Title: Mitochondrial outer membrane protein SLC25A46 (slc25a46) in Danio rerio [Q6DGU5]

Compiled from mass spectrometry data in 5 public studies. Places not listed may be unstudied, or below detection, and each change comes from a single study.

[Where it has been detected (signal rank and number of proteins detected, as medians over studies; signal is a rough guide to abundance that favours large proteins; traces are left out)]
* ventricle — no. 1900 of 5000 (1 study)
* atrium — no. 2200 of 5300 (1 study)
* liver — no. 3100 of 5200 (1 study)
* sperm — no. 3200 of 4700 (1 study)
* embryo — no. 3700 of 5700 (2 studies, 2500 to 4900)